Title: Lipids in human subcutaneous adipocytes after GNB1 knockdown, positive-ion LC-MS

Preadipocytes from the abdominal subcutaneous fat of a single donor were differentiated into mature, lipid-laden adipocytes over 14 days. From day 4 they received three rounds of siRNA against GNB1 or a non-targeting control siRNA. GNB1 encodes the beta-1 subunit of heterotrimeric G proteins, which relays signals from many G-protein-coupled receptors, and it was chosen because it lies near a BMI-associated locus and rises during adipocyte differentiation. Lipids were extracted and profiled by reversed-phase LC-MS in positive-ion mode.

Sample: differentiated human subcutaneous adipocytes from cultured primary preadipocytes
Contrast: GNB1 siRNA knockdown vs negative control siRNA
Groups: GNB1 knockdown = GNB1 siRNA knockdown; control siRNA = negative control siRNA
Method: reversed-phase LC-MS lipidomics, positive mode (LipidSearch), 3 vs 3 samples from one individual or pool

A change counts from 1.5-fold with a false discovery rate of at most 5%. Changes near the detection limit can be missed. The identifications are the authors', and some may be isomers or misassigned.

Of 300 compounds tested, 10 were higher and 10 lower in “GNB1 knockdown” than in “control siRNA”.

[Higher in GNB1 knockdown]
Cer 18:2;O2/16:0: 1.7-fold, 3/3 agree, q=0.03; PC 40:2: 1.6-fold, 3/3 agree, q=0.03; PC 37:3: 1.6-fold, 3/3 agree, q=0.03; PI 18:0_22:3: 1.6-fold, 3/3 agree, q=0.05; PC 40:7: 1.6-fold, 3/3 agree, q=0.03; PC 38:1: 1.6-fold, 3/3 agree, q=0.05; PC 37:2: 1.5-fold, 3/3 agree, q=0.03; PC 22:6_18:0: 1.5-fold, 3/3 agree, q=0.04; PC 40:5: 1.5-fold, 3/3 agree, q=0.04; PC 18:1_20:1: 1.5-fold, 3/3 agree, q=0.03.

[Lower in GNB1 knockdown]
CE 18:2: 1.9-fold, 3/3 agree, q=0.03; CE 24:4: 1.9-fold, 3/3 agree, q=0.03; CE 20:3: 1.9-fold, 3/3 agree, q=0.03; CE 18:1: 1.9-fold, 3/3 agree, q=0.05; CE 24:3: 1.8-fold, 3/3 agree, q=0.03; CE 22:3: 1.8-fold, 3/3 agree, q=0.03; TG 14:0_16:0_16:0: 1.8-fold, 3/3 agree, q=0.03; CE 22:5: 1.7-fold, 3/3 agree, q=0.05; CE 22:4: 1.7-fold, 3/3 agree, q=0.04; CE 24:5: 1.6-fold, 3/3 agree, q=0.05.

Cholesteryl esters make up almost all of the decreases. These neutral lipids are stored in lipid droplets alongside triacylglycerols, and the knocked-down cells carried visibly fewer droplets. The increases are mostly phosphatidylcholine species, plus a ceramide and a phosphatidylinositol; because all cells came from one donor and siRNA off-target effects can't be excluded, the pattern may not generalise.